Proteome of spongy bone from the rat proximal femoral epiphysis, control and aseptic necrosis combined (rows 1–223 of 1115)

Spongy bone was taken from the proximal epiphysis of the femur, the femoral head region, in rats. Some rats had aseptic (avascular) necrosis induced surgically, which cuts off the blood supply to the femoral head and leads to bone death. Samples from control and necrotic animals are combined here to describe the overall protein content of this tissue.

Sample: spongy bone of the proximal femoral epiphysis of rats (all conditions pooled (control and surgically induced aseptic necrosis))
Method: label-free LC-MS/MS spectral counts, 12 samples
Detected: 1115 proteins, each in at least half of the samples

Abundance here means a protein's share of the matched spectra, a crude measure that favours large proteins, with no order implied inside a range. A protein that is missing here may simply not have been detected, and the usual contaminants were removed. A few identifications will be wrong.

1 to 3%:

| Symbol | Protein |
| --- | --- |
| A1i3 | Alpha-1-inhibitor 3 |
| Eno1 | Alpha-enolase |
| Fn1 | Fibronectin |
| Hba1 | Hemoglobin subunit alpha-1/2 |
| Vim | Vimentin |

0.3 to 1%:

| Symbol | Protein name |
| --- | --- |
| A1m | Alpha-1-macroglobulin |
| Acan | Aggrecan core protein |
| Actn1 | Alpha-actinin-1 |
| Actn4 | Alpha-actinin-4 |
| Ahnak | AHNAK nucleoprotein |
| Ahsg | Alpha-2-HS-glycoprotein |
| Aldoa | Fructose-bisphosphate aldolase A |
| Anxa1 | Annexin A1 |
| Atp5f1b | ATP synthase F(1) complex catalytic subunit beta, mitochondrial |
| Bgn | Biglycan |
| Ca1 | Carbonic anhydrase 1 |
| Ca2 | Carbonic anhydrase 2 |
| Ca3 | Carbonic anhydrase 3 |
| Calm1/Calm2/Calm3 | Calmodulin-1 |
| Calr | Calreticulin |
| Ckb | Creatine kinase B-type |
| Cltc | Clathrin heavy chain 1 |
| Col12a1 | Collagen type XII alpha 1 chain |
| Col2a1 | Collagen type II alpha 1 chain |
| Flna | Filamin A |
| Flnb | Filamin B |
| Gapdh | Glyceraldehyde-3-phosphate dehydrogenase |
| Gda | Guanine deaminase |
| Gpi | Glucose-6-phosphate isomerase |
| Hnrnpa2b1 | Heterogeneous nuclear ribonucleoproteins A2/B1 |
| Hpx | Hemopexin |
| Hsp90ab1 | Heat shock protein HSP 90-beta |
| Hspa5 | Endoplasmic reticulum chaperone BiP |
| Hspa8 | Heat shock cognate 71 kDa protein |
| Igg-2a | Ig gamma-2A chain C region |
| Lcp1 | Lymphocyte cytosolic protein 1 |
| Lta4h | Leukotriene A-4 hydrolase |
| Mdh2 | Malate dehydrogenase, mitochondrial |
| Mfge8 | Lactadherin |
| Mpo | Myeloperoxidase |
| Myh9 | Myosin-9 |
| P4hb | Protein disulfide-isomerase |
| Pfn1 | Profilin-1 |
| Pgam1 | Phosphoglycerate mutase 1 |
| Pgk1 | Phosphoglycerate kinase 1 |
| Pnp | Purine nucleoside phosphorylase |
| Ppia | Peptidyl-prolyl cis-trans isomerase A |
| Prdx2 | Peroxiredoxin-2 |
| Prdx5 | Peroxiredoxin-5, mitochondrial |
| S100a8 | Protein S100-A8 |
| S100a9 | Protein S100-A9 |
| Sparc | SPARC |
| Sptan1 | Spectrin alpha chain, non-erythrocytic 1 |
| Tln1 | Talin 1 |
| Tmsb4x | Thymosin beta-4 |
| Tpi1 | Triosephosphate isomerase |
| Tpm1 | Tropomyosin alpha-1 chain |
| Tpm2 | Tropomyosin beta chain |
| Tuba4a | Tubulin alpha-4A chain |
| Tubb5 | Tubulin beta-5 chain |
| Uba1 | Ubiquitin-like modifier-activating enzyme 1 |
| Vcl | Vinculin |
| Vcp | Transitional endoplasmic reticulum ATPase |
| Ywhae | 14-3-3 protein epsilon |
| Ywhaz | 14-3-3 protein zeta/delta |

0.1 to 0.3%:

| Symbol | Protein name |
| --- | --- |
| A0ABK0LRD2 | Core Histone H2A/H2B/H3 domain-containing protein |
| Aco2 | Aconitate hydratase, mitochondrial |
| Acta1 | Actin, alpha skeletal muscle |
| Actr2 | Actin-related protein 2 |
| Actr3 | Actin-related protein 3 |
| Afm | Afamin |
| Ahcy | Adenosylhomocysteinase |
| Ak2 | Adenylate kinase 2, mitochondrial |
| Akr1a1 | Aldo-keto reductase family 1 member A1 |
| Akr1b1 | Aldo-keto reductase family 1 member B1 |
| Aldh9a1 | 4-trimethylaminobutyraldehyde dehydrogenase |
| Anxa2 | Annexin A2 |
| Anxa3 | Annexin A3 |
| Anxa4 | Annexin |
| Anxa5 | Annexin A5 |
| Apoa1 | Apolipoprotein A-I |
| Apoe | Apolipoprotein E |
| Arhgdia | Rho GDP-dissociation inhibitor 1 |
| Arpc1b | Actin-related protein 2/3 complex subunit 1B |
| Arpc3 | Actin-related protein 2/3 complex subunit 3 |
| Atic | Bifunctional purine biosynthesis protein ATIC |
| Atp5f1a | ATP synthase F(1) complex subunit alpha, mitochondrial |
| Atp6v1b2 | V-type proton ATPase subunit B, brain isoform |
| Camp | Cathelicidin antimicrobial peptide |
| Cap1 | Adenylyl cyclase-associated protein 1 |
| Capza2 | F-actin-capping protein subunit alpha-2 |
| Cat | Catalase |
| Cd177 | CD177 molecule |
| Ces1c | Carboxylesterase 1C |
| Cfl1 | Cofilin-1 |
| Col1a1 | Collagen alpha-1(I) chain |
| Col1a2 | Collagen alpha-2(I) chain |
| Comp | Cartilage oligomeric matrix protein |
| Coro1a | Coronin-1A |
| Cp | Ceruloplasmin |
| Ctsd | Cathepsin D |
| Dbi | Acyl-CoA-binding protein |
| Dcn | Decorin |
| Dpysl2 | Dihydropyrimidinase-related protein 2 |
| Dstn | Destrin |
| Eef1a1 | Elongation factor 1-alpha 1 |
| Eif4a1 | RNA helicase |
| Eif5a | Eukaryotic translation initiation factor 5A-1 |
| Elane | Elastase, neutrophil expressed |
| Eno3 | Beta-enolase |
| F2 | Prothrombin |
| Fabp4 | Fatty acid-binding protein, adipocyte |
| Fgb | Fibrinogen beta chain |
| Fgg | Fibrinogen gamma chain |
| Fmod | Fibromodulin |
| G6pdx | Glucose-6-phosphate 1-dehydrogenase |
| Ganab | Glucosidase II alpha subunit |
| Gc | Vitamin D-binding protein |
| Glb1 | Beta-galactosidase |
| Glo1 | Lactoylglutathione lyase |
| Gnai2 | Guanine nucleotide-binding protein G(i) subunit alpha-2 |
| Got1 | Aspartate aminotransferase, cytoplasmic |
| Got2 | Aspartate aminotransferase, mitochondrial |
| Gpx1 | Glutathione peroxidase 1 |
| Gstp1 | Glutathione S-transferase P |
| H1-4 | Histone H1.4 |
| H4c2 | Histone H4 |
| Hapln1 | Hyaluronan and proteoglycan link protein 1 |
| Hk3 | Hexokinase-3 |
| Hmbs | Porphobilinogen deaminase |
| Hmgb2 | High mobility group protein B2 |
| Hnrnpa1 | Heterogeneous nuclear ribonucleoprotein A1 |
| Hnrnpab | Heterogeneous nuclear ribonucleoprotein A/B |
| Hnrnpd | Heterogeneous nuclear ribonucleoprotein D0 |
| Hnrnpf | Heterogeneous nuclear ribonucleoprotein F |
| Hnrnpk | Heterogeneous nuclear ribonucleoprotein K |
| Hp | Haptoglobin |
| Hprt1 | Hypoxanthine-guanine phosphoribosyltransferase |
| Hsp90aa1 | Heat shock protein HSP 90-alpha |
| Hspa4 | Heat shock 70 kDa protein 4 |
| Hspa9 | Stress-70 protein, mitochondrial |
| Hspd1 | 60 kDa heat shock protein, mitochondrial |
| Hspg2 | Basement membrane-specific heparan sulfate proteoglycan core protein |
| Idh2 | Isocitrate dehydrogenase [NADP], mitochondrial |
| Igh-1a | Ig gamma-2B chain C region |
| Impdh2 | Inosine-5'-monophosphate dehydrogenase 2 |
| Iqgap1 | IQ motif containing GTPase activating protein 1 |
| Itgam | Integrin subunit alpha D |
| Itgb2 | Integrin beta |
| Itih4 | Inter-alpha-trypsin inhibitor heavy chain 4 |
| Ldha | L-lactate dehydrogenase A chain |
| Lgals1 | Galectin-1 |
| Lmnb1 | Lamin-B1 |
| Lum | Lumican |
| Lyz1 | Lysozyme C-1 |
| Mb | Myoglobin |
| Mcpt10 | Granzyme-like protein 2 |
| Mdh1 | Malate dehydrogenase, cytoplasmic |
| Mmp8 | Neutrophil collagenase |
| Msn | Moesin |
| Mtpn | Myotrophin |
| Myh4 | Myosin heavy chain 4 |
| Myl11 | Myosin regulatory light chain 11 |
| Myl6 | Myosin light polypeptide 6 |
| Ngp | Neutrophilic granule protein |
| Nme1 | Nucleoside diphosphate kinase A |
| Nucb1 | Nucleobindin-1 |
| P01835 | Ig kappa chain C region, B allele |
| P08932 | T-kininogen 2 |
| P20759 | Ig gamma-1 chain C region |
| P20767 | Ig lambda-2 chain C region |
| Pabpc1 | Polyadenylate-binding protein 1 |
| Park7 | Parkinson disease protein 7 homolog |
| Pcbp1 | Poly(rC) binding protein 1 |
| Pdia3 | Protein disulfide-isomerase A3 |
| Pdia6 | Protein disulfide-isomerase A6 |
| Pgd | 6-phosphogluconate dehydrogenase, decarboxylating |
| Plbd1 | Phospholipase B-like 1 |
| Plec | Plectin |
| Plg | Plasminogen |
| Pls3 | Plastin-3 |
| Ppp2r1a | Protein phosphatase 2 scaffold subunit A alpha |
| Prdx1 | Peroxiredoxin-1 |
| Prdx3 | Thioredoxin-dependent peroxide reductase, mitochondrial |
| Prdx6 | Peroxiredoxin-6 |
| Prelp | Prolargin |
| Prtn3 | Proteinase 3 |
| Psap | Prosaposin |
| Psme1 | Proteasome activator complex subunit 1 |
| Pvalb | Parvalbumin alpha |
| Pygm | Alpha-1,4 glucan phosphorylase |
| Rab7a | Ras-related protein Rab-7a |
| Rack1 | Small ribosomal subunit protein RACK1 |
| Rnh1 | Ribonuclease inhibitor |
| Rnpep | Aminopeptidase B |
| Rpia | Ribose-5-phosphate isomerase |
| Rpl10a | Large ribosomal subunit protein uL1 |
| Rplp0 | Large ribosomal subunit protein uL10 |
| Rplp2 | Large ribosomal subunit protein P2 |
| Rps12l4 | 40S ribosomal protein S12 |
| Rpsa | Small ribosomal subunit protein uS2 |
| Rrbp1 | Ribosome-binding protein 1 |
| Sdha | Succinate dehydrogenase [ubiquinone] flavoprotein subunit, mitochondrial |
| Sec31a | Protein transport protein Sec31A |
| Selenbp1 | Methanethiol oxidase |
| Serpina1 | Alpha-1-antiproteinase |
| Serpinb1a | Leukocyte elastase inhibitor A |
| Serpinh1 | Serpin H1 |
| Slc4a1 | Band 3 anion transport protein |
| Sod1 | Superoxide dismutase [Cu-Zn] |
| Spta1 | Spectrin alpha chain, erythrocytic 1 |
| Sptb | Spectrin beta chain |
| Stip1 | Stress-induced-phosphoprotein 1 |
| Tagln2 | Transgelin-2 |
| Taldo1 | Transaldolase |
| Thbs1 | Thrombospondin-1 |
| Tpm3 | Tropomyosin 3 |
| Tpm4 | Tropomyosin alpha-4 chain |
| Txndc5 | protein disulfide-isomerase |
| Ubc | Ubiquitin C |
| Ube2l3 | Ubiquitin-conjugating enzyme E2L 3 |
| Vat1 | Synaptic vesicle membrane protein VAT-1 homolog |
| Wdr1 | WD repeat-containing protein 1 |

Trabecular bone carries marrow with it, so hemoglobin, carbonic anhydrase 1, and neutrophil proteins such as myeloperoxidase and S100-A9 rank high alongside plasma proteins like alpha-1-inhibitor 3 and hemopexin. Aggrecan and type II collagen point to cartilage from the articular surface or growth plate in the dissected material. Glycolytic enzymes (enolase, aldolase, phosphoglycerate kinase) and cytoskeletal adhesion proteins (filamin A, talin, vimentin) are also prominent. Values are each protein's share of total spectral counts, not absolute amounts.